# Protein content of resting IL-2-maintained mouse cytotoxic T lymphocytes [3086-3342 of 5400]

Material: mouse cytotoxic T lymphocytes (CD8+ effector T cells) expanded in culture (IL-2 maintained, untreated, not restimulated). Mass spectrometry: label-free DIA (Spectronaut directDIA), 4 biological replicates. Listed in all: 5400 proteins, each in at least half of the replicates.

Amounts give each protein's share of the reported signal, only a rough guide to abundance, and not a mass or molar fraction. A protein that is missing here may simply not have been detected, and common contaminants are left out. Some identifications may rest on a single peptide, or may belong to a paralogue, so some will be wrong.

• Comtd1 [Q8BIG7] | 12 ppm
• Rmdn3 [Q3UJU9] | 12 ppm
• Yif1b [Q9CX30] | 12 ppm
• Chmp1a [Q921W0] | 12 ppm
• Ndufaf2 [Q59J78] | 12 ppm
• Kif20a [P97329] | 12 ppm
• Bccip [Q9CWI3] | 12 ppm
• Mavs [Q8VCF0] | 12 ppm
• Eloa [Q8CB77] | 12 ppm
• Uqcr11 [Q9CPX8] | 12 ppm
• Tmem165 [P52875] | 12 ppm
• Sp1 [O89090] | 12 ppm
• Acadsb [Q9DBL1] | 12 ppm
• Ankrd13a [Q80UP5] | 12 ppm
• Rftn1 [Q6A0D4] | 12 ppm
• Znf148 [Q61624] | 12 ppm
• Ankrd17 [Q99NH0] | 12 ppm
• Cdk5 [P49615] | 12 ppm
• Rab5b [P61021] | 12 ppm
• Trim33 [Q99PP7] | 12 ppm
• Dctn5 [Q9QZB9] | 12 ppm
• Rngtt [O55236] | 12 ppm
• Abitram [Q80ZQ9] | 12 ppm
• Ttc1 [Q91Z38] | 12 ppm
• Hexim1 [Q8R409] | 12 ppm
• Slc25a10 [Q9QZD8] | 12 ppm
• Plek [Q9JHK5] | 12 ppm
• Mrpl4 [Q9DCU6] | 12 ppm
• Soat1 [Q61263] | 12 ppm
• Mpi [Q924M7] | 12 ppm
• Slirp [Q9D8T7] | 12 ppm
• Cnot11 [Q9CWN7] | 12 ppm
• Toe1 [Q9D2E2] | 12 ppm
• Adam8 [Q05910] | 12 ppm
• Ntmt1 [Q8R2U4] | 12 ppm
• Dera [Q91YP3] | 12 ppm
• Cd69 [P37217] | 12 ppm
• Rap2c [Q8BU31] | 12 ppm
• Zbtb8os [Q505B7] | 12 ppm
• Txnip [Q8BG60] | 12 ppm
• Nab2 [Q61127] | 12 ppm
• Irf2bpl [Q8K3X4] | 12 ppm
• Ndufb4 [Q9CQC7] | 12 ppm
• Eeig1 [Q78T81] | 12 ppm
• Ndufs5 [Q99LY9] | 12 ppm
• Dnaaf10 [Q8BGF3] | 12 ppm
• Trappc5 [Q9CQA1] | 12 ppm
• Rnaset2a/Rnaset2b [C0HKG5] | 12 ppm
• Derl1 [Q99J56] | 12 ppm
• Cops7a [Q9CZ04] | 12 ppm
• Polr1g [Q76KJ5] | 12 ppm
• Txn2 [P97493] | 12 ppm
• Casp1 [P29452] | 12 ppm
• Svil [Q8K4L3] | 12 ppm
• Acot11 [Q8VHQ9] | 12 ppm
• Eipr1 [Q8K0G5] | 12 ppm
• Pdzd8 [B9EJ80] | 12 ppm
• Supv3l1 [Q80YD1] | 12 ppm
• Dhodh [O35435] | 11 ppm
• Hectd3 [Q3U487] | 11 ppm
• Gnpat [P98192] | 11 ppm
• Stx4 [P70452] | 11 ppm
• Fam3c [Q91VU0] | 11 ppm
• Cul4a [Q3TCH7] | 11 ppm
• Ctu2 [Q3U308] | 11 ppm
• Entpd5 [Q9WUZ9] | 11 ppm
• Galnt1 [O08912] | 11 ppm
• Msi2 [Q920Q6] | 11 ppm
• Rars2 [Q3U186] | 11 ppm
• Ndufb5 [Q9CQH3] | 11 ppm
• Timm17b [Q9Z0V7] | 11 ppm
• Notch1 [Q01705] | 11 ppm
• Elovl5 [Q8BHI7] | 11 ppm
• Tmsb10 [Q6ZWY8] | 11 ppm
• Nsd2 [Q8BVE8] | 11 ppm
• Nckap1 [P28660] | 11 ppm
• Snap29 [Q9ERB0] | 11 ppm
• Aspscr1 [Q8VBT9] | 11 ppm
• Gtf3c5 [Q8R2T8] | 11 ppm
• Pik3c3 [Q6PF93] | 11 ppm
• Vps37b [Q8R0J7] | 11 ppm
• Pik3cg [Q9JHG7] | 11 ppm
• Sf3b5 [Q923D4] | 11 ppm
• Ndufs6 [P52503] | 11 ppm
• Wdr76 [A6PWY4] | 11 ppm
• Mien1 [Q9CQ86] | 11 ppm
• Ndufb9 [Q9CQJ8] | 11 ppm
• Nol8 [Q3UHX0] | 11 ppm
• Camk2d [Q6PHZ2] | 11 ppm
• Ociad1 [Q9CRD0] | 11 ppm
• Dglucy [Q8BH86] | 11 ppm
• Tmem258 [P61166] | 11 ppm
• Nrf1 [Q9WU00] | 11 ppm
• Rassf5 [Q5EBH1] | 11 ppm
• Ascc3 [E9PZJ8] | 11 ppm
• Rbck1 [Q9WUB0] | 11 ppm
• Rbm38 [Q62176] | 11 ppm
• Ly6e [Q64253] | 11 ppm
• Zwint [Q9CQU5] | 11 ppm
• Ier3ip1 [Q9CR20] | 11 ppm
• Chmp5 [Q9D7S9] | 11 ppm
• Strip1 [Q8C079] | 11 ppm
• Ccdc191 [B8JJH0] | 11 ppm
• Arl6ip1 [Q9JKW0] | 11 ppm
• Dcun1d5 [Q9CXV9] | 11 ppm
• Ccz1 [Q8C1Y8] | 11 ppm
• Uchl1 [Q9R0P9] | 11 ppm
• Rprd2 [Q6NXI6] | 11 ppm
• Tmem30a [Q8VEK0] | 11 ppm
• Mrpl18 [Q9CQL5] | 11 ppm
• Sh3d21 [Q7TSG5] | 11 ppm
• Naa30 [Q8CES0] | 11 ppm
• Parp3 [Q3ULW8] | 11 ppm
• Ndufa6 [Q9CQZ5] | 11 ppm
• Trappc8 [A0A286YCX6] | 11 ppm
• Sypl1 [O09117] | 11 ppm
• Isca2 [Q9DCB8] | 11 ppm
• Ttc39b [Q8BYY4] | 11 ppm
• Clp1 [Q99LI9] | 11 ppm
• Mcm3ap [Q9WUU9] | 11 ppm
• Rtf2 [Q99K95] | 11 ppm
• Cog1 [Q9Z160] | 11 ppm
• Morf4l2 [Q9R0Q4] | 11 ppm
• Haus6 [Q6NV99] | 11 ppm
• Med1 [Q925J9] | 11 ppm
• Cep170 [Q6A065] | 11 ppm
• Usp19 [Q3UJD6] | 11 ppm
• Actr10 [Q9QZB7] | 11 ppm
• Timm10 [P62073] | 11 ppm
• Dcaf7 [P61963] | 11 ppm
• Elp4 [Q9ER73] | 11 ppm
• Arpc1a [Q9R0Q6] | 11 ppm
• Mindy3 [Q9CV28] | 11 ppm
• Nbas [E9Q411] | 11 ppm
• Card11 [Q8CIS0] | 11 ppm
• Mapk9 [Q9WTU6] | 11 ppm
• Rhot2 [Q8JZN7] | 11 ppm
• Osbpl5 [Q9ER64] | 11 ppm
• Ssr3 [Q9DCF9] | 11 ppm
• Pus7l [Q8CE46] | 11 ppm
• Mff [Q6PCP5] | 11 ppm
• Fdx1 [P46656] | 11 ppm
• Ifngr1 [P15261] | 11 ppm
• Prkaca [P05132] | 11 ppm
• Abcd1 [P48410] | 11 ppm
• Zwilch [Q8R060] | 11 ppm
• Ell [O08856] | 11 ppm
• Bicd2 [Q921C5] | 10 ppm
• Slc25a20 [Q9Z2Z6] | 10 ppm
• Prcp [Q7TMR0] | 10 ppm
• Sec24d [Q6NXL1] | 10 ppm
• Mrpl23 [O35972] | 10 ppm
• Iigp1 [Q9QZ85] | 10 ppm
• Selenoi [Q80TA1] | 10 ppm
• Isoc2a [P85094] | 10 ppm
• Eif1b [Q9CXU9] | 10 ppm
• Mgat2 [Q921V5] | 10 ppm
• Rbm7 [Q9CQT2] | 10 ppm
• Rmnd5a [Q80YQ8] | 10 ppm
• Brcc3 [P46737] | 10 ppm
• Nfyc [P70353] | 10 ppm
• Kcmf1 [Q80UY2] | 10 ppm
• Srgap2 [Q91Z67] | 10 ppm
• Tfam [P40630] | 10 ppm
• Mtmr12 [Q80TA6] | 10 ppm
• Exoc8 [Q6PGF7] | 10 ppm
• Atp6v1f [Q9D1K2] | 10 ppm
• Osbpl3 [Q9DBS9] | 10 ppm
• Wipi2 [Q80W47] | 10 ppm
• Ahsa2 [Q8N9S3] | 10 ppm
• Mrpl24 [Q9CQ06] | 10 ppm
• Uhrf2 [Q7TMI3] | 10 ppm
• Alg2 [Q9DBE8] | 10 ppm
• Cd2ap [Q9JLQ0] | 10 ppm
• Ttc4 [Q8R3H9] | 10 ppm
• Psmd10 [Q9Z2X2] | 10 ppm
• Isg20l2 [Q3U1G5] | 10 ppm
• Tnip1 [Q9WUU8] | 10 ppm
• Snx17 [Q8BVL3] | 10 ppm
• Pmf1 [Q9CPV5] | 10 ppm
• Psmg4 [P0C7N9] | 10 ppm
• Itch [Q8C863] | 10 ppm
• Itm2b [O89051] | 10 ppm
• Abcb1b [P06795] | 10 ppm
• Q9CRC3 – UPF0235 protein C15orf40 homolog | 10 ppm
• Erg28 [Q9ERY9] | 10 ppm
• Dync1li2 [Q6PDL0] | 10 ppm
• Crtam [Q149L7] | 10 ppm
• Znf330 [Q922H9] | 10 ppm
• Runx2 [Q08775] | 10 ppm
• Glrx5 [Q80Y14] | 10 ppm
• Ccdc93 [Q7TQK5] | 10 ppm
• Tut1 [Q8R3F9] | 10 ppm
• Mzt2 [Q9CQ25] | 10 ppm
• Ikzf3 [O08900] | 10 ppm
• Mrps2 [Q924T2] | 10 ppm
• Prune1 [Q8BIW1] | 10 ppm
• Tnfrsf8 [Q60846] | 10 ppm
• Eef1akmt1 [Q9CY45] | 10 ppm
• Bod1l [E9Q6J5] | 10 ppm
• Atp6v1d [P57746] | 10 ppm
• Mbd1 [Q9Z2E2] | 9.9 ppm
• Fcf1 [Q9CTH6] | 9.9 ppm
• Golt1b [Q9CR60] | 9.9 ppm
• Zmiz1 [Q6P1E1] | 9.9 ppm
• Ube2v2 [Q9D2M8] | 9.9 ppm
• Fah [P35505] | 9.9 ppm
• Bcl7c [O08664] | 9.8 ppm
• Dynlt1 [P51807] | 9.8 ppm
• Tars2 [Q3UQ84] | 9.8 ppm
• Vamp8 [O70404] | 9.8 ppm
• Oard1 [Q8R5F3] | 9.8 ppm
• Scarb2 [O35114] | 9.8 ppm
• Arhgap17 [Q3UIA2] | 9.8 ppm
• Prob1 [A0A087WR45] | 9.8 ppm
• Ly6c2 [P0CW03] | 9.8 ppm
• Trim5 [E9PV98] | 9.8 ppm
• Tsc22d4 [Q9EQN3] | 9.8 ppm
• Tmed4 [Q8R1V4] | 9.8 ppm
• Arglu1 [Q3UL36] | 9.7 ppm
• Mrps31 [Q61733] | 9.7 ppm
• Gss [P51855] | 9.7 ppm
• Pam16 [Q9CQV1] | 9.7 ppm
• Cst7 [O89098] | 9.7 ppm
• Ascc2 [Q91WR3] | 9.7 ppm
• Suds3 [Q8BR65] | 9.7 ppm
• Gins4 [Q99LZ3] | 9.7 ppm
• Ube2g2 [P60605] | 9.7 ppm
• Ddx31 [Q6NZQ2] | 9.7 ppm
• Eif4e3 [Q9DBB5] | 9.7 ppm
• Gemin2 [Q9CQQ4] | 9.7 ppm
• Stx6 [Q9JKK1] | 9.7 ppm
• Pitpnc1 [Q8K4R4] | 9.6 ppm
• Sipa1l1 [Q8C0T5] | 9.6 ppm
• Tapbpl [Q8VD31] | 9.6 ppm
• Vrk2 [Q8BN21] | 9.6 ppm
• Mrpl11 [Q9CQF0] | 9.6 ppm
• Aebp2 [Q9Z248] | 9.6 ppm
• Crlf2 [Q8CII9] | 9.6 ppm
• Commd1 [Q8K4M5] | 9.6 ppm
• Ddrgk1 [Q80WW9] | 9.6 ppm
• Ndufb3 [Q9CQZ6] | 9.6 ppm
• Maz [P56671] | 9.5 ppm
• Mtatp8 [P03930] | 9.5 ppm
• Txnl4a [P83877] | 9.5 ppm
• Bag2 [Q91YN9] | 9.5 ppm
• Diablo [Q9JIQ3] | 9.5 ppm
• Ppp1r2 [Q9DCL8] | 9.5 ppm
• Tmc5 [Q32NZ6] | 9.5 ppm
• Fancd2 [Q80V62] | 9.5 ppm
• Uqcr10 [Q8R1I1] | 9.5 ppm
• Trex1 [Q91XB0] | 9.4 ppm
• Tbc1d9b [Q5SVR0] | 9.4 ppm
• Znf598 [Q80YR4] | 9.4 ppm
• Gstk1 [Q9DCM2] | 9.4 ppm
• Rwdd4 [Q9CPR1] | 9.4 ppm
• Mrpl16 [Q99N93] | 9.3 ppm